# Homo sapiens Transmembrane 9 superfamily member 4 (TM9SF4) (entries 1 to 228 of 915)

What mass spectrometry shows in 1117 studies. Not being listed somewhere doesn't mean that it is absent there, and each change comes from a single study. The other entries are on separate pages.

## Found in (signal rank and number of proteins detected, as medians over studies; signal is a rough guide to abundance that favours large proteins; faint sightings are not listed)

  MUTZ-3 cells  rank 120 of 4200 (1 study)
  rectal cancer  rank 240 of 4000 (1 study)
  gastric tumor tissue  rank 170 of 1500 (1 study)
  kidney organoids  rank 480 of 4200 (1 study)
  prostate cancer cells  rank 630 of 7100 (3 studies, 470 to 3100)
  iPSC-derived endothelial cells  rank 620 of 6700 (1 study)
  colon goblet cells  rank 650 of 6800 (1 study)
  SU.86.86 cells  rank 720 of 7900 (1 study)
  bile duct  rank 560 of 4600 (1 study)
  COR-L24 cells  rank 780 of 8500 (1 study)
  OVSAHO cells  rank 600 of 5000 (1 study)
  PEO1 cells  rank 700 of 6300 (1 study)
  CaOV3 cells  rank 630 of 5000 (1 study)
  H441 cells  rank 790 of 7600 (3 studies, 720 to 1200)
  KM12C cells  rank 750 of 6800 (1 study)
  infected red blood cells (Plasmodium falciparum with Homo sapiens)  rank 400 of 1900 (1 study)
  SW1463 cells  rank 870 of 8600 (1 study)
  HepAD38 cells  rank 630 of 4400 (1 study)
  Huh7 cells (Homo sapiens with MERS coronavirus)  rank 820 of 6900 (1 study)
  KURAMOCHI cells  rank 720 of 5100 (1 study)
  transplanted colon organoids  rank 690 of 4700 (1 study)
  TT cells  rank 910 of 8100 (1 study)
  prostate cancer organoids  rank 850 of 7100 (1 study)
  induced hepatocytes  rank 800 of 5900 (1 study)
  KM12SM cells  rank 870 of 6700 (1 study)
  HepG2 cells  rank 830 of 5800 (21 studies, middle half 610 to 1200)
  gastric cancer cell lines  rank 950 of 7500 (1 study)
  N/TERT-1 keratinocytes  rank 920 of 6900 (1 study)
  RH36 cells  rank 730 of 4300 (1 study)
  articular chondrocytes  rank 950 of 7200 (1 study)
  Calu-3 cells  rank 960 of 7400 (2 studies, 660 to 1300)
  intermediate monocytes  rank 720 of 4100 (1 study)
  KYSE-270 cells  rank 1000 of 8300 (1 study)
  prostate  rank 780 of 4700 (2 studies, 310 to 1200)
  MKN45 cells  rank 570 of 2400 (1 study)
  differentiated neurons  rank 660 of 3200 (1 study)
  iPSC-derived cardioids  rank 790 of 4600 (1 study)
  Huh7 cells  rank 980 of 7000 (12 studies, middle half 790 to 1200)
  intestinal organoid monolayers (Homo sapiens with microbial community)  rank 930 of 6300 (1 study)
  Huh7 cells (Homo sapiens with SARS coronavirus)  rank 950 of 6500 (1 study)
  K029A cells  rank 1000 of 6600 (1 study)
  SNU-C5 cells (Homo sapiens with Escherichia coli)  rank 1200 of 9100 (1 study)
  placenta barrier model  rank 1000 of 7000 (1 study)
  Panc-1 cells  rank 970 of 5900 (7 studies, 480 to 1700)
  OV231 cells  rank 1100 of 7200 (1 study)
  patient-derived tumoroids  rank 1000 of 6600 (1 study)
  SNU-C5 cells  rank 1200 of 8000 (1 study)
  pancreatic islets  rank 890 of 4700 (3 studies, 820 to 1900)
  HBLAK cells  rank 640 of 2400 (1 study)
  Caco-2 cells  rank 910 of 4900 (6 studies, 500 to 1500)
  low-grade serous ovarian cancer cells  rank 760 of 3400 (1 study)
  blood outgrowth endothelial cells  rank 1200 of 8300 (1 study)
  colorectal adenoma  rank 960 of 5200 (2 studies, 940 to 980)
  EA.hy926 cells  rank 1200 of 7900 (2 studies, 910 to 1500)
  U-87 MG cells  rank 970 of 5200 (4 studies, 31 to 1200)
  liver metastasis  rank 1100 of 7000 (1 study)
  LS1034 cells  rank 1200 of 7900 (1 study)
  A2780 cells  rank 1200 of 7300 (3 studies, 1100 to 1700)
  BLM cells  rank 1200 of 7700 (1 study)
  OVCAR-3 cells  rank 1200 of 7300 (3 studies, 680 to 1400)
  NCI-H292 cells  rank 610 of 2000 (1 study)
  1411H cells  rank 620 of 2100 (1 study)
  proximal tubular epithelial cells  rank 1100 of 6400 (1 study)
  HBEC3-KT cells  rank 950 of 4600 (1 study)
  macrophages  rank 850 of 3600 (2 studies, 440 to 1300)
  bone marrow plasma cells  rank 990 of 4900 (2 studies, 580 to 1400)
  granulosa cells  rank 900 of 4000 (4 studies, 670 to 1200)
  3D bone model  rank 820 of 3300 (1 study)
  exocrine pancreas  rank 1100 of 5800 (2 studies, 1000 to 1200)
  451Lu cells  rank 900 of 4000 (1 study)
  IGROV1 cells  rank 1000 of 5200 (1 study)
  pheochromocytoma cells  rank 880 of 3600 (1 study)
  liver endothelial cells  rank 1300 of 8400 (1 study)
  astrocytes (Homo sapiens with Human immunodeficiency virus 1 with Severe acute respiratory syndrome coronavirus 2)  rank 1100 of 5600 (1 study)
  retinal pigment epithelium  rank 1200 of 7100 (1 study)
  pancreatic stroma  rank 1100 of 5300 (1 study)
  DU145 cells  rank 1200 of 6200 (2 studies, 980 to 1400)
  C3A cells  rank 870 of 3400 (1 study)
  IMR-90 cells  rank 1300 of 7500 (1 study)
  NIH:OVCAR-3 cells  rank 1100 of 4900 (1 study)
  UPMM3 cells  rank 860 of 3200 (1 study)
  head and neck squamous cell carcinoma tumor  rank 1500 of 9200 (1 study)
  hepatic progenitor cells  rank 880 of 3400 (1 study)
  SK-MEL-2 cells  rank 1200 of 6600 (1 study)
  cardiac endothelial cells  rank 1400 of 8400 (1 study)
  RD cells  rank 1400 of 7700 (2 studies, 980 to 1700)
  brain endothelial cells  rank 1400 of 8500 (1 study)
  pancreatic tumor  rank 1400 of 7600 (3 studies, 1200 to 2500)
  astrocytes (Homo sapiens with Severe acute respiratory syndrome coronavirus 2)  rank 1200 of 5600 (1 study)
  bladder cancer cell lines  rank 1100 of 4900 (1 study)
  dentate gyrus  rank 1100 of 4900 (1 study)
  HEK293A cells  rank 1000 of 4400 (1 study)
  gingival fibroblasts (Homo sapiens with Human alphaherpesvirus 1)  rank 1100 of 5200 (1 study)
  hepatocyte-like cells  rank 910 of 3300 (1 study)
  esophagus  rank 1100 of 4600 (4 studies, 420 to 2000)
  Calu-3 cells (Homo sapiens with Severe acute respiratory syndrome coronavirus 2)  rank 1400 of 7400 (4 studies, 660 to 2200)
  ACH-3P cells  rank 820 of 2600 (1 study)
  LN-229 cells  rank 860 of 2900 (1 study)
  JHOC-5 cells  rank 1300 of 6900 (2 studies, 1200 to 1500)
  MRC-5 cells  rank 1200 of 5900 (1 study)
  UPMM2 cells  rank 880 of 3000 (1 study)
  LNCaP cells  rank 1100 of 5000 (8 studies, middle half 1000 to 1300)
  lung endothelial cells  rank 1500 of 8500 (1 study)
  Huh-7 Lunet cells  rank 860 of 2700 (1 study)
  midbrain organoids  rank 1300 of 6300 (1 study)
  neuroepithelial stem cells  rank 950 of 3200 (1 study)
  OMM2.3 cells  rank 960 of 3300 (1 study)
  BJ fibroblasts  rank 840 of 2500 (1 study)
  MFM223 and MDA-MB-231 cells  rank 1400 of 6900 (1 study)
  epidermal keratinocytes  rank 980 of 3400 (2 studies, 160 to 1800)
  kidney endothelial cells  rank 1600 of 8500 (1 study)
  SK-MEL-147 cells  rank 1500 of 8000 (1 study)
  Ishikawa cells  rank 1200 of 5400 (2 studies, 950 to 1500)
  SW1990 cells  rank 1400 of 7000 (1 study)
  BT-549 cells  rank 1300 of 5900 (4 studies, 190 to 2100)
  HUVEC-CS cells  rank 1300 of 5900 (1 study)
  iPSC-derived astrocytes  rank 1400 of 6800 (4 studies, 1100 to 2800)
  SW480 cells  rank 1400 of 6700 (8 studies, middle half 1100 to 1500)
  prostate tumor orthograft (Homo sapiens with Mus musculus)  rank 930 of 3000 (1 study)
  MNT-1 cells  rank 1300 of 5800 (2 studies, 1000 to 1600)
  HCCLM3 cells  rank 1300 of 5800 (1 study)
  valve interstitial cells  rank 1500 of 7600 (1 study)
  Caco-2 cells (Homo sapiens with Severe acute respiratory syndrome coronavirus 2)  rank 1200 of 5100 (4 studies, 1100 to 1500)
  MRC-5 cells (Homo sapiens with Simian adenovirus Y25 with Severe acute respiratory syndrome coronavirus 2)  rank 1300 of 5900 (1 study)
  stem cell-derived cardiomyocyte aggregates  rank 1100 of 4000 (1 study)
  skin organoid epidermis  rank 1500 of 7100 (1 study)
  differentiated neural progenitor cells  rank 1400 of 5900 (1 study)
  pancreatic tumor epithelium  rank 990 of 3200 (1 study)
  astrocytes  rank 1200 of 4800 (2 studies, 1100 to 1400)
  NCI-H2030 cells  rank 1300 of 5600 (2 studies, 1000 to 1700)
  umbilical vein endothelial cells  rank 1400 of 5900 (3 studies, 1300 to 2500)
  cultured cancer cells  rank 1600 of 8300 (1 study)
  OPM-2 cells  rank 1600 of 8100 (1 study)
  hepatic stellate cells  rank 1400 of 6400 (1 study)
  MCF7 and T47D cells  rank 1500 of 7400 (1 study)
  endothelial colony forming cells  rank 1600 of 8300 (1 study)
  pancreas  rank 1200 of 4500 (5 studies, 910 to 2600)
  CD8+ CAR-T cells  rank 1400 of 6400 (1 study)
  SiHa cells (Homo sapiens with Human papillomavirus type 16)  rank 1100 of 3900 (1 study)
  fibroblasts  rank 1400 of 5700 (6 studies, 770 to 3100)
  gastric tumor tissue immune cells  rank 730 of 1600 (1 study)
  HT-29 cells  rank 1500 of 7100 (6 studies, 170 to 2600)
  AGS cells  rank 1300 of 5300 (3 studies, 1200 to 1800)
  H1299 cells  rank 1600 of 7300 (3 studies, 1300 to 1600)
  LM3 cells  rank 1300 of 5300 (1 study)
  KM12 cells  rank 1400 of 5500 (2 studies, 1300 to 1400)
  293T cells (Homo sapiens with Severe acute respiratory syndrome coronavirus 2)  rank 1600 of 7600 (1 study)
  monocyte-derived macrophages  rank 1400 of 5700 (7 studies, 840 to 2100)
  Purkinje cells  rank 1100 of 3400 (1 study)
  iPSC-derived neural cells  rank 1700 of 8300 (1 study)
  colorectal cancer organoids  rank 1500 of 6200 (3 studies, 1300 to 1600)
  Ramos cells  rank 1400 of 5500 (4 studies, 1200 to 1500)
  CuFi-5 cells  rank 1100 of 3700 (1 study)
  pancreatic duct-like organoids  rank 1400 of 5200 (2 studies, 830 to 1900)
  iPSC-derived dopaminergic neurons  rank 1800 of 8800 (1 study)
  H1975 cells  rank 1000 of 3000 (1 study)
  bone marrow stromal cells  rank 1000 of 2800 (2 studies, 980 to 1000)
  NCI-H660 cells  rank 1800 of 9500 (1 study)
  H4 cells  rank 1400 of 5100 (1 study)
  skin  rank 1300 of 4700 (5 studies, 350 to 2800)
  HEL cells  rank 1400 of 5500 (1 study)
  ARPE-19 cells  rank 1600 of 6600 (2 studies, 1400 to 1700)
  amniotic fluid cells  rank 1000 of 2700 (1 study)
  enteroids  rank 1500 of 6300 (1 study)
  Huh7 cells (Homo sapiens with Dengue virus)  rank 820 of 1800 (1 study)
  iPSC-derived microglia  rank 1600 of 6500 (3 studies, 1300 to 1800)
  iPSC-derived astrocytes (Homo sapiens with JC polyomavirus)  rank 1700 of 7600 (1 study)
  Hep3B2.1-7 cells  rank 1600 of 6600 (1 study)
  DKFZ-BT66 cells  rank 1500 of 5700 (1 study)
  organotypic epidermis  rank 1600 of 6700 (1 study)
  honeycomb cyst airway  rank 1200 of 3500 (1 study)
  BT-20 cells  rank 1500 of 6000 (2 studies, 1400 to 1600)
  PeTa cells  rank 1200 of 3700 (1 study)
  293T cells  rank 1400 of 5400 (2 studies, 1300 to 1600)
  cardiac microtissue  rank 1100 of 3300 (1 study)
  cholangiocytes  rank 1700 of 7500 (1 study)
  peripheral blood AML blasts  rank 1500 of 5500 (1 study)
  SK-MEL-28 cells  rank 1600 of 7000 (2 studies, 1600 to 1700)
  lentoid bodies  rank 1800 of 8700 (1 study)
  limbal epithelial stem cells  rank 1300 of 4100 (1 study)
  metastatic pancreatic ductal adenocarcinoma tumor  rank 1700 of 7000 (1 study)
  ovarian tumor  rank 1700 of 7300 (3 studies, 1500 to 2000)
  PC-3 cells  rank 1500 of 5800 (10 studies, middle half 1100 to 2200)
  HFF-1 cells (Homo sapiens with Human betaherpesvirus 5)  rank 1400 of 5100 (1 study)
  neural stem cells  rank 1800 of 8400 (2 studies, 1400 to 2200)
  iPSC-derived cardiomyocytes  rank 1600 of 6100 (6 studies, 1200 to 3100)
  HMy2.C1R cells  rank 1800 of 7700 (1 study)
  glioblastoma cells  rank 1700 of 6800 (4 studies, 1000 to 3000)
  HUVEC  rank 1600 of 6500 (5 studies, 880 to 3100)
  dermal microvascular endothelial cells  rank 1700 of 6700 (2 studies, 1200 to 2200)
  RCC4 cells  rank 1600 of 6300 (1 study)
  SF188 cells  rank 1100 of 2800 (1 study)
  colon organoids  rank 1200 of 3300 (3 studies, 1100 to 1300)
  HSMM-C3 cells  rank 1300 of 4100 (1 study)
  colorectal tumor  rank 1500 of 5100 (4 studies, 1200 to 3100)
  myotubes  rank 1300 of 3700 (2 studies, 1200 to 1300)
  SNU-387 cells  rank 1600 of 6300 (2 studies, 1400 to 1900)
  brain microvascular endothelial cells  rank 1400 of 4900 (5 studies, 1100 to 2000)
  RPMI-8226 cells  rank 1600 of 6200 (2 studies, 1500 to 1800)
  Huh1 cells  rank 1600 of 5900 (2 studies)
  blood platelets  rank 1300 of 3700 (2 studies, 950 to 1600)
  gastric tumor stroma  rank 820 of 1500 (1 study)
  AMO-1 cells  rank 1500 of 5300 (1 study)
  N/TERT keratinocytes  rank 1400 of 4700 (1 study)
  NCI-H1975 cells  rank 1600 of 5500 (2 studies, 1500 to 1600)
  T47D cells  rank 1400 of 4300 (8 studies, middle half 1000 to 1800)
  A431 cells  rank 1900 of 7900 (3 studies, 1000 to 2300)
  induced pluripotent stem cells  rank 1800 of 7500 (16 studies, middle half 1600 to 2200)
  jejunal enterocytes  rank 1700 of 6200 (1 study)
  DAOY cells  rank 1600 of 5900 (2 studies, 1500 to 1800)
  iPSC-derived midbrain dopaminergic neurons  rank 1800 of 6800 (2 studies, 1600 to 1900)
  Huh7 cells (Homo sapiens with Severe acute respiratory syndrome coronavirus 2)  rank 1600 of 5900 (2 studies, 860 to 2400)
  HaCaT cells  rank 1800 of 7500 (4 studies, 1500 to 2700)
  sperm  rank 1500 of 5000 (4 studies, 850 to 2100)
  trophectoderm-like cells  rank 2000 of 8600 (1 study)
  SaOS-2 cells  rank 1600 of 5400 (2 studies, 1200 to 1900)
  KBM-7 cells  rank 1900 of 7500 (1 study)
  mature monocyte-derived dendritic cells (Homo sapiens with human herpesvirus 2)  rank 1300 of 3800 (1 study)
  VCaP cells  rank 1700 of 6300 (2 studies, 1400 to 2000)
  EBC-1 cells  rank 1800 of 7100 (1 study)
  colon mucosa  rank 1300 of 3700 (4 studies, 980 to 1800)
  liver sinusoidal endothelial cells  rank 1800 of 6800 (1 study)
  peripheral blood leukemia cells  rank 1600 of 5600 (3 studies, 1400 to 1800)
  MCF7-TR cells  rank 1200 of 3100 (1 study)
  breast tumor  rank 1400 of 4100 (7 studies, 990 to 2600)
  glioma stem cells  rank 1800 of 7000 (3 studies, 780 to 2900)
  aortic endothelial cells  rank 1700 of 6100 (2 studies, 1400 to 2000)
  1BR3-hTERT cells  rank 1900 of 7400 (1 study)